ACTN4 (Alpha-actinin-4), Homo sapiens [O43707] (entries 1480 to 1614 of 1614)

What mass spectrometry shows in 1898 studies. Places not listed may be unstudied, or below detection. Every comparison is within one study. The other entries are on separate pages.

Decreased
- WHO grade I meningioma tumour tissue from patients | formalin-fixed paraffin-embedded vs fresh frozen preservation | 2.6x (n=8)
- primary proximal tubular epithelial cells cultured from human kidney | hypoxia (1% O2, 24 h) vs normoxia (20% O2, 24 h) | 1.5x (n=3)
- human ReNcell neural stem cells differentiated into neurons | day 18 vs day 0 of neuronal induction, 2D culture | 1.3x (n=2)
- human ReNcell neural stem cells differentiated into neurons | day 8 vs day 0 of neuronal induction, 3D culture | 1.6x (n=2)
- human ReNcell neural stem cells differentiated into neurons | day 18 vs day 0 of neuronal induction, 3D culture | 2.3x (n=2)
- stimulated whole saliva pooled from healthy adult volunteers | 0.45 um filtration vs non-processed | 3.8x (n=3)
- stimulated whole saliva pooled from healthy adult volunteers | pasteurization (65 C, 30 min) vs non-processed | 3.8x (n=3)
- human SW620 colorectal adenocarcinoma cells vs human SW480 colorectal adenocarcinoma cells | SW620 vs SW480 cells | 1.3x (n=3)
- in vitro stimulated primary human T cells | chronic vs acute stimulation at day 6 | 1.8x (n=3)
- in vitro stimulated primary human T cells | chronic vs acute stimulation at day 8 | 2.5x (n=3)
- culture supernatant of human THP-1 cells | TNF plus cycloheximide (24 h) vs before treatment | 1.7x (n=4)
- human thymus tissue | type B3 thymoma vs type A thymoma | 1.7x (n=5)
- human WaGa Merkel cell carcinoma cells | TA shRNA knockdown vs no knockdown, both with doxycycline for 9 days | 1.8x (n=3)
- human WaGa Merkel cell carcinoma cells | TA shRNA knockdown vs wild type (10 days) | 1.8x (n=3)

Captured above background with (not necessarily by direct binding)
- streptavidin pull-downs of biotinylated proteins from CD9-knockout human A549 lung epithelial cells | CD9-TurboID vs cytosolic TurboID, 30 min biotin | 4.9x (n=3)
- streptavidin pull-downs of biotinylated proteins from CD9-knockout human A549 lung epithelial cells | CD9-TurboID vs cytosolic TurboID, 240 min biotin | 3x (n=3)
- neutravidin pull-downs of biotinylated proteins from human adipocytes differentiated in culture from adipose-derived progenitor cells | PLIN1-APEX2 labeling vs negative control without H2O2, both with forskolin | quantified only in PLIN1 Fsk (n=3)
- co-immunoprecipitates from transfected human cells | IL-12alpha co-IP vs empty vector, both UV-irradiated | 6.4x (n=3)
- co-immunoprecipitates from transfected human cells | IL-23alpha co-IP vs empty vector, both UV-irradiated | 5.2x (n=3)
- streptavidin pull-downs of biotinylated proteins from human cells expressing APEX constructs | APEX-KCNK3 pull-down vs YFP or empty-vector control | 12x (n=3)
- streptavidin pull-downs of biotinylated proteins from fixed human cultured cells | 45S rRNA FISH+ labeling vs control | 2x (n=3)
- biotinylated DNA pull-downs from nuclear extracts of human glioblastoma stem cells | IQGAP3 promoter region 1 DNA pull-down vs control pull-down | 7x (n=2)
- biotinylated DNA pull-downs from nuclear extracts of human glioblastoma stem cells | IQGAP3 promoter region 2 DNA pull-down vs control pull-down | 7.1x (n=2)
- immunoprecipitates from parental human HCT116 cells | HUWE1 pull-down vs IgG control, parental cells | quantified only in Parental HUWE1 IP (n=3)
- immunoprecipitates from human HCT116 cells with the wild-type HUWE1 cysteine re-introduced at the endogenous locus | HUWE1 pull-down vs IgG control, HUWE1-WT cells | quantified only in WT HUWE1 IP (n=3)
- streptavidin pull-downs from human HCT116 cells | RPN11-tag pull-down vs untagged wild-type control, both crosslinked | 2.2x (n=2)
- Strep-Tactin pull-downs from human HEK293 Flp-In T-REx cells stably expressing Strep-HA tagged bait proteins | PP1alpha pull-down vs GFP alone | 6.1x (n=3)
- streptavidin pull-downs of biotinylated proteins from human HEK293 cells | APEX2-CFTR WT pull-down vs non-transfected cells | 28x (n=3)
- streptavidin pull-downs of APEX-ABCC4 proximity labeling in ABCC4-knockout HEK293 cells | APEX-ABCC4 vs knockout cells without APEX construct, DMSO-treated | quantified only in ABCC4 DMSO (n=2)
- anti-HA immunoprecipitates from human HEK293 Flp-In T-REx cells lysed under denaturing conditions | HA-ALR pull-down vs mock pull-down | quantified only in ALR-HA (n=4)
- Strep affinity purifications from human HEK293 Flp-In T-REx cells lysed under denaturing conditions | Strep-ALR pull-down vs control pull-down | 7.8x (n=4)
- anti-HA immunoprecipitates from human HEK293 Flp-In T-REx FAM136A knockout cells grown on glucose | HA-CCDC127 pull-down vs mock, both in FAM136A knockout cells | 34x (n=4)
- anti-GFP pull-downs from human HEK293T cells transiently expressing GFP-fusion proteins | GFP-TRIB2 pull-down vs GFP alone | 8.3x (n=3)
- human 293T cells expressing APEX2 alone or APEX2-tagged ER exit site components | APEX2-SEC12 vs APEX2 alone, in parental cells | 21x (n=4)
- human 293T cells expressing APEX2 alone or APEX2-tagged ER exit site components | APEX2-SEC13 vs APEX2 alone, in parental cells | 52x (n=4)
- human 293T cells expressing APEX2 alone or APEX2-tagged ER exit site components | APEX2-SEC23B vs APEX2 alone, in parental cells | 34x (n=4)
- human 293T cells expressing APEX2 alone or APEX2-tagged ER exit site components | APEX2-SEC24A vs APEX2 alone, in parental cells | 23x (n=4); this study has 8 more such comparisons
- anti-FLAG pull-downs from human HEK293T cells transfected with FLAG-tagged YARS1 vs anti-FLAG pull-downs from human HEK293T cells transfected with FLAG tag only | FLAG-YARS1 pull-down vs FLAG tag alone | quantified only in FLAG-YARS1 (n=3)
- streptavidin pull-downs of APEX2-labelled proteins from human HEK293T cells expressing APEX2 fusion constructs | wild-type ZFP36L1-APEX2 pull-down vs GFP-APEX2 control | 2.2x (n=3)
- anti-FLAG pull-downs from human HEK293T cells | induced MC089-FLAG pull-down vs empty vector pull-down | 12x (n=4)
- Strep-Tactin pull-downs from human HEK293T cells | AKAP2 pull-down vs empty vector pull-down | quantified only in AKAP2 bait (n=3)
- anti-FLAG pull-downs from human HEK293T cells | RPL19-9xFLAG pull-down vs parental HEK293T pull-down | 2.5x (n=4)
- anti-FLAG pull-downs from human HEK293T cells expressing dCas9 and a CXCR4-targeting gRNA | MCP-BEL1-VP16x2 pull-down vs unfused MCP pull-down | quantified only in BEL1-VP16x2 (n=4)
- anti-FLAG pull-downs from human HEK293T cells expressing dCas9 and a CXCR4-targeting gRNA | MCP-VP16x2-BEL1 pull-down vs unfused MCP pull-down | quantified only in VP16x2-BEL1 (n=4)
- anti-FLAG pull-downs from human HEK293T cells expressing dCas9 and a CXCR4-targeting gRNA | MCP-E1A-HSF1-MLLx3 pull-down vs unfused MCP pull-down | quantified only in E1A-HSF1-MLLx3 (n=4)
- anti-FLAG pull-downs from human HEK293T cells expressing dCas9 and a CXCR4-targeting gRNA | MCP-VIRF2-ICP4-11-MLLx3 pull-down vs unfused MCP pull-down | quantified only in VIRF2-ICP4-MLLx3 (n=4)
- anti-AAK1 immunoprecipitates from human hTERT RPE1 cells | anti-AAK1 IP from wild-type vs AAK1 knockout cells | 4.3x (n=4)
- lung tumor tissue of non-small cell lung cancer patients | probe-labelled vs no-probe control, in tumor tissue | 2.3x (n=10)
- streptavidin pull-downs of biotinylated proteins from human MRC-5/hTERT lung fibroblasts expressing TurboID fusions | TYK2-TurboID vs TurboID-GFP-NES, both with IFN-α2 for 120 min | 3.5x (n=3)
- anti-HA immunoprecipitates from thymidine-synchronized S-phase human MV4-11 cells | HA-AURORA A pull-down vs empty vector control | quantified only in AURKA bait (n=2)
- biotinylated peptide pull-downs from human OE19 cell lysate | FGFR2 PRM peptide pull-down vs scrambled peptide pull-down | 2.3x (n=3, technical repeats)
- KMT2A-rearranged B-cell precursor acute lymphoblastic leukemia patient-derived xenograft cells isolated from spleens of NSG mice | surface biotinylation pull-down vs non-biotinylated control | quantified only in Biotinylated (n=11)
- streptavidin pull-downs from human SH-SY5Y cells stably expressing myc-APEX2-CCNF | APEX2-CCNF biotinylation with biotin-phenol vs without biotin-phenol | 15x (n=3)
- NeutrAvidin pull-downs from polarized human T84 cell monolayers on transwell inserts | basolateral biotinylated pull-down vs non-biotinylated background | 6.1x (n=4)
- anti-HA pull-downs of the chromatin fraction from human U2OS SPT6-AID cells | HA-RPB3 pull-down vs untagged control pull-down | 3.9x (n=3)
- streptavidin pull-downs of biotinylated proteins from human U-2 OS cells expressing TurboID-RPA2-mCherry-Cry2 vs streptavidin pull-downs of biotinylated proteins from human U-2 OS cells expressing TurboID-mCherry-Cry2 | TurboID-RPA2 with blue light vs TurboID-mCherry-Cry2 with blue light | 2.2x (n=6, technical repeats)
- streptavidin pull-downs from human U87MG glioma cells | surface-biotinylated capture vs control capture, normoxia | 11x (n=3)
- streptavidin pull-downs of biotin-phenol-labeled proteins from human UW228 medulloblastoma cells expressing FRS2 fusions | FRS2-APEX2 pull-down vs FRS2-mNeonGreen no-APEX control, in serum-free medium | 2.5x (n=3)

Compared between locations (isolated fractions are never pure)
- Homo sapiens | embryonal carcinoma cells vs foreskin fibroblasts | 1.7x lower (n=3)
- Homo sapiens extracellular vesicles | adipocyte-fraction EVs vs stromal vascular fraction EVs | 1.6x lower (n=11)
- Homo sapiens | primary adipocytes vs stromal vascular fraction | 2.2x lower (n=7)
- guanidine-HCl extracts of thoracic aortic aneurysm tissue from patients | anion exchange late peak vs protein extract | 2.6x higher (n=4)
- guanidine-HCl extracts of thoracic aortic aneurysm tissue from patients | anion exchange early peak vs protein extract | 4.4x higher (n=3)
- guanidine-HCl extracts of thoracic aortic aneurysm tissue from patients | heparin cation exchange peak vs protein extract | 1.8x lower (n=4)
- Homo sapiens ascites | EV-rich SEC fraction vs bulk protein SEC fraction | 6.7x higher (n=12)
- small extracellular vesicles from human cardiac progenitor cell cultures, SEC-separated | P3 vs P2 subpopulation | 1.8x higher (n=4)
- FACS-sorted T cell populations from peripheral blood of healthy adult volunteers | MAIT cells vs non-MAIT CD3+ T cells | 1.8x higher (n=3)
- Homo sapiens CD4+ T cells | nucleus vs cytosol, resting cells | 2.5x lower (n=3)
- Homo sapiens CD4+ T cells | membrane/organelle fraction vs cytosol, resting cells | 2x lower (n=3)
- Homo sapiens | CD8+ T cells vs B cells | 2.2x higher (n=4)
- Homo sapiens | artery vs adjacent parenchyma, non-demented control | 4.3x higher (n=4)
- cortical brain tissue of healthy adult humans | isolated cerebral vessels vs bulk cortical tissue | 2x higher (n=4)
- Homo sapiens | dermal interstitial fluid vs blood plasma | 4.6x higher (n=5)
- conditioned medium of human DiFi colorectal cancer cells | exomeres vs extracellular vesicle pellet, 2D culture | 4.5x higher (n=3)
- conditioned medium of human DiFi colorectal cancer cells | supermeres vs extracellular vesicle pellet, 2D culture | 5.1x higher (n=3)
- conditioned medium of human DiFi colorectal cancer cells | exomeres vs extracellular vesicle pellet, 3D culture | 3.1x higher (n=3)
- conditioned medium of human DiFi colorectal cancer cells | supermeres vs extracellular vesicle pellet, 3D culture | 3x higher (n=3)
- conditioned medium of human DiFi colorectal cancer cells grown in a 3D hollow-fiber bioreactor | heavy EVs vs small EVs | 2.9x higher (n=4)
- Homo sapiens | embryonic stem cells vs foreskin fibroblasts | 2.3x lower (n=3)
- Homo sapiens | fibroblasts vs embryonic stem cells | 3.3x higher (n=3)
- Homo sapiens | fibroblasts vs iPSCs | 3.4x higher (n=3)
- Homo sapiens | foreskin fibroblasts vs H9 embryonic stem cells | 2.7x higher (n=3)
- Homo sapiens | foreskin fibroblasts vs HS980 embryonic stem cells | 2.3x higher (n=3)
- Homo sapiens | tumor cell regions vs cancer-associated fibroblast regions | 3.5x lower (n=3)
- Homo sapiens HBMEC/ciB cells | plasma membrane vs crude membrane in HBMEC/ciB cells | 1.7x higher (n=3)
- Homo sapiens plasma membrane | HBMEC/ciB vs hCMEC/D3 plasma membrane | 1.6x higher (n=3)
- Homo sapiens | immortalized HCMEC/D3 cells vs primary HBMVEC | 1.5x lower (n=3)
- Homo sapiens HEK293F cells | nuclear fraction vs cytoplasmic fraction | 3.7x higher (n=4)
- human HEK293T cells expressing cleavable epitope-tagged REEP5 | microsomes vs cell lysate | 1.7x lower (n=3)
- human HEK293T cells expressing cleavable epitope-tagged SEC61b | microsomes vs cell lysate | 1.9x lower (n=3)
- Homo sapiens | hepatic stellate cells vs hepatocytes | 1.9x higher (n=3)
- Homo sapiens | HepG2 cells vs PH5CH hepatocytes | 1.6x higher (n=3)
- Homo sapiens | HT-29 cells vs iPSCs | 2.6x higher (n=3)
- Homo sapiens | Huh-7 Lunet hepatoma cells vs HEK293 cells | 4.2x higher (n=4)
- Homo sapiens | HUVECs vs iPSCs | 3.4x higher (n=3)
- Homo sapiens iPSC-derived cortical neurons | neurites vs somata, wild-type ZNF804A | 1.9x higher (n=5)
- Homo sapiens | KURAMOCHI vs OVSAHO cells | 2.4x higher (n=6)
- Homo sapiens | KURAMOCHI vs NIHOVCAR3 cells | 2.6x higher (n=6)
- Homo sapiens | KURAMOCHI vs CAOV3 cells | 3.7x higher (n=6)
- sorted cells of the IDH1-mutant astrocytoma-derived line LGG275 after growth factor withdrawal | CD44-negative GLAST-negative oligodendrocyte-like cells vs CD44-positive GLAST-positive astrocyte-like cells | 1.9x lower (n=3)
- laser-microdissected formalin-fixed paraffin-embedded lung sections from people with idiopathic pulmonary fibrosis | blood vessels vs alveoli | 2.3x higher (n=3)
- Homo sapiens | MCF-7 vs HEK293 cells | 1.9x higher (n=3)
- extracellular vesicles from human MDA-MB-231 breast cancer cells | MoVes vs small EVs | 10x higher (n=3)
- Homo sapiens | monocytes vs CD8+ T cells | 1.5x higher (n=4)
- serum-free conditioned medium of human MRC5 lung fibroblasts | extracellular vesicle fraction vs soluble factor fraction | 9.1x lower (n=5)
- human neural stem cells | nucleus vs whole cell input | 3.6x higher (n=4)
- human neural stem cells | nucleus vs cytosol | 5.1x higher (n=4)
- Homo sapiens | hSYN1::dTomato+ neurons vs SOX2::EGFP+ progenitors at day 90 | 1.6x lower (n=3)
- Homo sapiens | hSYN1::dTomato+ neurons vs SOX2::EGFP+ progenitors at day 120 | 1.4x lower (n=3)
- Homo sapiens | islets vs exocrine tissue, non-pregnant | 1.5x lower (n=6)
- Homo sapiens | PC3 vs 22RV1 cells, both vehicle controls in full medium | 2.4x higher (n=2)
- Homo sapiens | regulatory T cells vs conventional CD4+ T cells | 2.3x higher (n=3)
- Homo sapiens | SCC-25 cells vs HSC-6 cells | 4x higher (n=3)
- Homo sapiens | tumor cell compartment vs stroma compartment, primary tumor | 4.3x lower (n=12)
- human SW480 colorectal cancer cells | small extracellular vesicles vs cell lysate | 9.8x higher (n=3)
- human SW480 colorectal cancer cells | large extracellular vesicles vs cell lysate | 13x higher (n=3)
- human SW480 colorectal cancer cells | small membrane-bound remnants vs cell lysate | 9.4x higher (n=3)
- human SW620 colorectal cancer cells | small extracellular vesicles vs cell lysate | 8x higher (n=3)
- human SW620 colorectal cancer cells | large extracellular vesicles vs cell lysate | 10x higher (n=3)
- human SW620 colorectal cancer cells | small membrane-bound remnants vs cell lysate | 3.8x higher (n=3)
- laser-microdissected formalin-fixed post-mortem human brain tissue | white matter vs cortex in control brain | 1.6x higher (n=3)

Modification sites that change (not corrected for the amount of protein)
- K323 acetylation (O43707): human HAP1 cells | HDAC3 knockout with catalytically inactive HDAC3 vs wild type | 1.9x higher (n=3)
- K323 acetylation (O43707): human JJN3 multiple myeloma cells | KANSL2 knockout vs wild type | 1.4x higher (n=4)
- S159 phosphorylation (O43707): orthotopic xenograft tumours of human HPAF-II pancreatic cancer cells in NSG mice | ETC-159 (56 h) vs vehicle | 1.8x lower (n=5)
- S191 phosphorylation (O43707): human cardiac myocytes (HCM) in culture | 10% serum (10 min) vs untreated | 21x higher (n=4)
- S191 phosphorylation (O43707): human HaCaT cells | 10% serum (10 min) vs untreated | 3x higher (n=4)
- S763 phosphorylation (O43707): human PANC-1 pancreatic carcinoma cells | vvDD-IL2 vaccinia virus infection vs mock | 1.7x higher (n=4)
- S909 phosphorylation (O43707): human PANC-1 pancreatic carcinoma cells | vvDD-IL2 vaccinia virus infection vs mock | 1.5x higher (n=4)
- T222 phosphorylation (O43707): human PANC-1 pancreatic carcinoma cells | vvDD-IL2 vaccinia virus infection vs mock | 2.4x higher (n=4)
- T445 phosphorylation (O43707): human HaCaT cells | 10% serum (10 min) vs untreated | 31x lower (n=4)
- T615 phosphorylation (O43707): human RPE1 epithelial cells | DYRK1B-SFB overexpression (doxycycline, 36 h) vs DYRK1B control line | 2.1x lower (n=2)
- T844 phosphorylation (O43707): human RPE-1 retinal pigment epithelial cells | kinase-dead DYRK1A(K188R)-SFB vs wild-type DYRK1A-SFB overexpression | 1.6x lower (n=4)
- Y212 tyrosine phosphorylation (O43707): human TMD8 B-cell lymphoma cells expressing analog-sensitive CSK-T266G | 3-IB-PP1 (15 min) vs DMSO | 2x lower (n=2)
- Y212 tyrosine phosphorylation (O43707): human TMD8 B-cell lymphoma cells expressing analog-sensitive CSK-T266G | 3-IB-PP1 (120 min) vs DMSO | 2.5x lower (n=2)
- Y693 phosphotyrosine (O43707): washed blood platelets from healthy adult volunteers | CRP-XL (10 µg/ml, 5 min) vs resting | 1.6x lower (n=5)